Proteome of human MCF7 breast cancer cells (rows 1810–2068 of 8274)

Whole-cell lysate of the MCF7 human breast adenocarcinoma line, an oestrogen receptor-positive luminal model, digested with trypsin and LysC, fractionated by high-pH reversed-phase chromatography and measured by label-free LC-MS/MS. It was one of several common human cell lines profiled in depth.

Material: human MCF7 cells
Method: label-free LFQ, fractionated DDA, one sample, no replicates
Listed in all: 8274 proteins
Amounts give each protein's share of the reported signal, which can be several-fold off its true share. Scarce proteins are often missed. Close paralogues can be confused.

rank,gene_name,name,share (ppm)
1810,CUL4A,Cullin-4A,86
1811,NCOR2,Nuclear receptor corepressor 2,86
1812,SYNGR2,Synaptogyrin-2,86
1813,CSNK2A2,Casein kinase II subunit alpha',86
1814,COX7A2,"Cytochrome c oxidase subunit 7A2, mitochondrial",86
1815,RPF2,Ribosome production factor 2 homolog,86
1816,ETHE1,"Persulfide dioxygenase ETHE1, mitochondrial",86
1817,MRPS2,Small ribosomal subunit protein uS2m,86
1818,QNG1,Queuosine 5'-phosphate N-glycosylase/hydrolase,86
1819,CBR3,Carbonyl reductase [NADPH] 3,86
1820,HID1,Protein HID1,86
1821,PIN4,Peptidyl-prolyl cis-trans isomerase NIMA-interacting 4,86
1822,POLR1A,DNA-directed RNA polymerase I subunit RPA1,85
1823,GLRX5,"Glutaredoxin-related protein 5, mitochondrial",85
1824,SYMPK,Symplekin,85
1825,TJP2,,85
1826,VPS4A,Vacuolar protein sorting-associated protein 4A,85
1827,IMPDH1,Inosine-5'-monophosphate dehydrogenase 1,85
1828,FDFT1,Squalene synthase,85
1829,ADISSP,Adipose-secreted signaling protein,85
1830,RNPS1,RNA-binding protein with serine-rich domain 1,85
1831,DCPS,m7GpppX diphosphatase,85
1832,DOCK6,Dedicator of cytokinesis protein 6,85
1833,THUMPD1,THUMP domain-containing protein 1,85
1834,DUSP23,Dual specificity protein phosphatase 23,85
1835,DTD1,D-aminoacyl-tRNA deacylase 1,85
1836,RFC2,Replication factor C subunit 2,84
1837,HGS,Hepatocyte growth factor-regulated tyrosine kinase substrate,84
1838,OXSR1,Serine/threonine-protein kinase OSR1,84
1839,CD2AP,CD2-associated protein,84
1840,PPP4R3A,Serine/threonine-protein phosphatase 4 regulatory subunit 3A,84
1841,PTK2,Focal adhesion kinase 1,84
1842,NAGK,N-acetyl-D-glucosamine kinase,84
1843,AQR,RNA helicase aquarius,84
1844,MGMT,Methylated-DNA--protein-cysteine methyltransferase,84
1845,PSPH,Phosphoserine phosphatase,84
1846,FAHD2A,"Oxaloacetate tautomerase FAHD2A, mitochondrial",84
1847,RFC4,Replication factor C subunit 4,83
1848,POLR1C,DNA-directed RNA polymerases I and III subunit RPAC1,83
1849,FLYWCH2,FLYWCH family member 2,83
1850,GLB1,Beta-galactosidase,83
1851,TERF2IP,Telomeric repeat-binding factor 2-interacting protein 1,83
1852,UTP15,U3 small nucleolar RNA-associated protein 15 homolog,83
1853,NDUFA5,NADH dehydrogenase [ubiquinone] 1 alpha subcomplex subunit 5,83
1854,DDAH2,Putative hydrolase DDAH2,83
1855,SDSL,Serine dehydratase-like,83
1856,STXBP3,Syntaxin-binding protein 3,83
1857,PWP1,Periodic tryptophan protein 1 homolog,83
1858,PTBP3,Polypyrimidine tract-binding protein 3,83
1859,UTRN,Utrophin,83
1860,CDK5RAP3,CDK5 regulatory subunit-associated protein 3,83
1861,HIBCH,"3-hydroxyisobutyryl-CoA hydrolase, mitochondrial",83
1862,TWF2,Twinfilin-2,83
1863,PARN,Poly(A)-specific ribonuclease PARN,83
1864,RPAP3,RNA polymerase II-associated protein 3,83
1865,ATP1B1,Sodium/potassium-transporting ATPase subunit beta-1,83
1866,RPRD2,Regulation of nuclear pre-mRNA domain-containing protein 2,83
1867,DDB2,DNA damage-binding protein 2,82
1868,GOLM1,Golgi membrane protein 1,82
1869,DIDO1,Death-inducer obliterator 1,82
1870,YTHDF3,YTH domain-containing family protein 3,82
1871,ACAA1,"3-ketoacyl-CoA thiolase, peroxisomal",82
1872,DPM1,Dolichol-phosphate mannosyltransferase subunit 1,82
1873,SURF6,Surfeit locus protein 6,82
1874,IVD,"Isovaleryl-CoA dehydrogenase, mitochondrial",82
1875,ATP6V0A1,V-type proton ATPase 116 kDa subunit a 1,82
1876,EXOC4,Exocyst complex component 4,82
1877,CYB5R1,NADH-cytochrome b5 reductase 1,82
1878,GOLIM4,Golgi integral membrane protein 4,82
1879,ARFIP1,Arfaptin-1,82
1880,CDK12,Cyclin-dependent kinase 12,82
1881,LUC7L3,Luc7-like protein 3,82
1882,UBXN7,UBX domain-containing protein 7,82
1883,LARP4B,La-related protein 4B,82
1884,MRPL39,Large ribosomal subunit protein mL39,81
1885,ITGB4,Integrin beta-4,81
1886,NOL3,Nucleolar protein 3,81
1887,GCA,Grancalcin,81
1888,SOD2,"Superoxide dismutase [Mn], mitochondrial",81
1889,ITGAV,Integrin alpha-V,81
1890,COX7C,"Cytochrome c oxidase subunit 7C, mitochondrial",81
1891,EXOSC7,Exosome complex component RRP42,81
1892,NELFA,Negative elongation factor A,81
1893,LEO1,RNA polymerase-associated protein LEO1,81
1894,CSTF3,Cleavage stimulation factor subunit 3,81
1895,CTSB,Cathepsin B,81
1896,DHODH,"Dihydroorotate dehydrogenase (quinone), mitochondrial",81
1897,GALE,UDP-glucose 4-epimerase,80
1898,PLXNB2,Plexin-B2,80
1899,CRK,Adapter molecule crk,80
1900,C6orf11,WD repeat-containing protein 46,80
1901,ATP5PF,"ATP synthase peripheral stalk subunit F6, mitochondrial",80
1902,IPO11,Importin-11,80
1903,TOR1AIP2,Torsin-1A-interacting protein 2,80
1904,OCIAD1,OCIA domain-containing protein 1,80
1905,ARF6,ADP-ribosylation factor 6,80
1906,PKP2,Plakophilin-2,80
1907,EEFSEC,Selenocysteine-specific elongation factor,80
1908,MYO18A,Unconventional myosin-XVIIIa,80
1909,HLA-A,"HLA class I histocompatibility antigen, A alpha chain",80
1910,TBL1XR1,F-box-like/WD repeat-containing protein TBL1XR1,80
1911,FKBP8,Peptidyl-prolyl cis-trans isomerase,80
1912,VWA8,von Willebrand factor A domain-containing protein 8,80
1913,KRT13,Keratin 13,80
1914,MTX1,Metaxin-1,80
1915,CFDP1,Craniofacial development protein 1,80
1916,NUP43,Nucleoporin Nup43,80
1917,GRWD1,Glutamate-rich WD repeat-containing protein 1,79
1918,MACROD1,ADP-ribose glycohydrolase MACROD1,79
1919,POLDIP2,Polymerase delta-interacting protein 2,79
1920,FUT8,"Alpha-(1,6)-fucosyltransferase",79
1921,SLC4A1AP,Kanadaptin,79
1922,H3BN98,40S ribosomal protein S15a,79
1923,SLC27A4,Long-chain fatty acid transport protein 4,79
1924,TBC1D9B,TBC1 domain family member 9B,78
1925,PARD6B,Partitioning defective 6 homolog beta,78
1926,ANP32E,Acidic leucine-rich nuclear phosphoprotein 32 family member E,78
1927,DIABLO,Diablo IAP-binding mitochondrial protein,78
1928,CPSF3,Cleavage and polyadenylation specificity factor subunit 3,78
1929,ARL3,ADP-ribosylation factor-like protein 3,78
1930,CELSR2,Cadherin EGF LAG seven-pass G-type receptor 2,78
1931,EPS8L1,Epidermal growth factor receptor kinase substrate 8-like protein 1,78
1932,ARID1A,AT-rich interactive domain-containing protein 1A,78
1933,MTHFD2,"Bifunctional methylenetetrahydrofolate dehydrogenase/cyclohydrolase, mitochondrial",78
1934,HACD3,Very-long-chain (3R)-3-hydroxyacyl-CoA dehydratase 3,78
1935,RBM17,Splicing factor 45,78
1936,NCAPG,Condensin complex subunit 3,78
1937,PCNP,PEST proteolytic signal-containing nuclear protein,78
1938,SETD3,Actin-histidine N-methyltransferase,78
1939,B4DMI7,Endosome/lysosome-associated apoptosis and autophagy regulator 1,78
1940,SLC16A1,Monocarboxylate transporter 1,78
1941,GMFB,Glia maturation factor beta,78
1942,CERS2,Ceramide synthase 2,78
1943,SRPRA,Signal recognition particle receptor subunit alpha,78
1944,NDUFV2,"NADH dehydrogenase [ubiquinone] flavoprotein 2, mitochondrial",78
1945,ATP13A1,Endoplasmic reticulum transmembrane helix translocase,78
1946,WASHC2A,WASH complex subunit 2A,78
1947,NUP54,Nucleoporin p54,78
1948,TES,Testin,77
1949,SDHB,"Succinate dehydrogenase [ubiquinone] iron-sulfur subunit, mitochondrial",77
1950,RPA2,Replication protein A 32 kDa subunit,77
1951,AKR7A2,Aflatoxin B1 aldehyde reductase member 2,77
1952,PRR14,Proline-rich protein 14,77
1953,LSM8,U6 snRNA-associated Sm-like protein LSm8,77
1954,EML3,Echinoderm microtubule-associated protein-like 3,77
1955,METTL3,N(6)-adenosine-methyltransferase catalytic subunit METTL3,77
1956,KRT16,"Keratin, type I cytoskeletal 16",77
1957,GALNT3,Polypeptide N-acetylgalactosaminyltransferase 3,77
1958,LSR,Lipolysis-stimulated lipoprotein receptor,77
1959,GABARAPL2,Gamma-aminobutyric acid receptor-associated protein-like 2,77
1960,STRBP,Spermatid perinuclear RNA-binding protein,77
1961,PHIP,PH-interacting protein,77
1962,ANKRD35,Ankyrin repeat domain-containing protein 35,77
1963,NUDT1,Oxidized purine nucleoside triphosphate hydrolase,77
1964,TMED4,Transmembrane emp24 domain-containing protein 4,76
1965,AFDN,Afadin,76
1966,CMAS,N-acylneuraminate cytidylyltransferase,76
1967,SETX,Probable helicase senataxin,76
1968,LRRC16A,LRRC16A protein,76
1969,IDI1,Isopentenyl-diphosphate Delta-isomerase 1,76
1970,UBE2D3,Ubiquitin-conjugating enzyme E2 D3,76
1971,CRNKL1,Crooked neck-like protein 1,76
1972,PLOD1,"Procollagen-lysine,2-oxoglutarate 5-dioxygenase 1",76
1973,CIAO1,Probable cytosolic iron-sulfur protein assembly protein CIAO1,76
1974,INTS1,Integrator complex subunit 1,76
1975,ABHD10,"Palmitoyl-protein thioesterase ABHD10, mitochondrial",76
1976,DIS3,Exosome complex exonuclease RRP44,76
1977,PDLIM1,PDZ and LIM domain protein 1,76
1978,TCF25,Ribosome quality control complex subunit TCF25,76
1979,POLDIP3,Polymerase delta-interacting protein 3,76
1980,MRPS34,Small ribosomal subunit protein mS34,76
1981,UTP18,U3 small nucleolar RNA-associated protein 18 homolog,75
1982,GOLGA3,Golgin subfamily A member 3,75
1983,MRPS5,Small ribosomal subunit protein uS5m,75
1984,RCOR1,REST corepressor 1,75
1985,NUDCD2,NudC domain-containing protein 2,75
1986,KDM3B,Lysine-specific demethylase 3B,75
1987,SSR1,Translocon-associated protein subunit alpha,75
1988,HEBP1,Heme-binding protein 1,75
1989,FERMT2,Fermitin family homolog 2,74
1990,DCAF13,DDB1- and CUL4-associated factor 13,74
1991,LSM14A,Protein LSM14 homolog A,74
1992,Q96DP0,"cDNA FLJ31479 fis, clone NT2NE2001634, moderately similar to NADH-UBIQUINONE OXIDOREDUCTASE 9 KD SUBUNIT",74
1993,LARP4,La-related protein 4,74
1994,CTCF,Transcriptional repressor CTCF,74
1995,HIBADH,"3-hydroxyisobutyrate dehydrogenase, mitochondrial",74
1996,KRT81,"Keratin, type II cuticular Hb1",74
1997,NOC3L,Nucleolar complex protein 3 homolog,74
1998,HDGFL2,Hepatoma-derived growth factor-related protein 2,74
1999,KLC2,Kinesin light chain 2,74
2000,RPS6KA1,Ribosomal protein S6 kinase alpha-1,74
2001,DYNLRB1,Dynein light chain roadblock-type 1,74
2002,GATAD2B,Transcriptional repressor p66-beta,74
2003,PICALM,Phosphatidylinositol-binding clathrin assembly protein,74
2004,ARMC6,Armadillo repeat-containing protein 6,74
2005,RAB3GAP1,Rab3 GTPase-activating protein catalytic subunit,74
2006,SRRM1,Serine/arginine repetitive matrix protein 1,74
2007,PUM1,Pumilio homolog 1,73
2008,HIP1,Huntingtin-interacting protein 1,73
2009,GRIPAP1,GRIP1-associated protein 1,73
2010,SLC25A22,Mitochondrial glutamate carrier 1,73
2011,SAMHD1,Deoxynucleoside triphosphate triphosphohydrolase SAMHD1,73
2012,MARK2,Serine/threonine-protein kinase MARK2,73
2013,LACTB2,Endoribonuclease LACTB2,73
2014,MRPL19,Large ribosomal subunit protein bL19m,73
2015,ARFGAP1,ADP-ribosylation factor GTPase-activating protein 1,73
2016,DRG2,Developmentally-regulated GTP-binding protein 2,73
2017,NOL6,Nucleolar protein 6,72
2018,PPP4R2,Serine/threonine-protein phosphatase 4 regulatory subunit 2,72
2019,TPP1,Tripeptidyl-peptidase 1,72
2020,SLC27A3,Long-chain fatty acid transport protein 3,72
2021,GMPPA,Mannose-1-phosphate guanylyltransferase regulatory subunit alpha,72
2022,ATP6V1E1,V-type proton ATPase subunit E 1,72
2023,HSD17B12,Very-long-chain 3-oxoacyl-CoA reductase,72
2024,STRN,Striatin,72
2025,MEPCE,7SK snRNA methylphosphate capping enzyme,72
2026,WDR82,WD repeat-containing protein 82,72
2027,CD63,CD63 antigen,72
2028,TFAM,"Transcription factor A, mitochondrial",72
2029,DCAF1,DDB1- and CUL4-associated factor 1,71
2030,EXOSC4,Exosome complex component RRP41,71
2031,TYMS,Thymidylate synthase,71
2032,TTF2,Transcription termination factor 2,71
2033,LYPLA1,Acyl-protein thioesterase 1,71
2034,RTKN,Rhotekin,71
2035,RING1,E3 ubiquitin-protein ligase RING1,71
2036,PAF1,RNA polymerase II-associated factor 1 homolog,71
2037,NDUFB4,NADH dehydrogenase [ubiquinone] 1 beta subcomplex subunit 4,71
2038,PFDN1,Prefoldin subunit 1,71
2039,SEC24B,Protein transport protein Sec24B,71
2040,NFKB1,Nuclear factor NF-kappa-B p105 subunit,71
2041,ILK,Scaffold protein ILK,71
2042,EIF2B2,Translation initiation factor eIF2B subunit beta,71
2043,HPDL,4-hydroxyphenylpyruvate dioxygenase-like protein,71
2044,FANCI,Fanconi anemia group I protein,71
2045,PIGT,GPI-anchor transamidase component PIGT,71
2046,SH3BP1,SH3 domain-binding protein 1,71
2047,CDK4,Cyclin-dependent kinase 4,71
2048,TPX2,Targeting protein for Xklp2,70
2049,EXOSC3,Exosome complex component RRP40,70
2050,SEC24D,Protein transport protein Sec24D,70
2051,GMDS,"GDP-mannose 4,6 dehydratase",70
2052,KNOP1,Lysine-rich nucleolar protein 1,70
2053,DCUN1D1,DCN1-like protein 1,70
2054,KATNAL2,Katanin p60 ATPase-containing subunit A-like 2,70
2055,BPTF,Bromodomain PHD finger transcription factor,69
2056,NDUFB11,"NADH dehydrogenase [ubiquinone] 1 beta subcomplex subunit 11, mitochondrial",69
2057,NCOA5,Nuclear receptor coactivator 5,69
2058,SRPK1,SRSF protein kinase 1,69
2059,UFD1,Ubiquitin recognition factor in ER-associated degradation protein 1,69
2060,GAK,Cyclin-G-associated kinase,69
2061,UBE3C,Ubiquitin-protein ligase E3C,69
2062,DNASE2,Deoxyribonuclease-2-alpha,69
2063,STOM,Stomatin,69
2064,CIAPIN1,Anamorsin,69
2065,TRIP13,Pachytene checkpoint protein 2 homolog,69
2066,PITPNA,Phosphatidylinositol transfer protein alpha isoform,69
2067,PPP4C,Serine/threonine-protein phosphatase 4 catalytic subunit,69
2068,PDCD4,Programmed cell death protein 4,69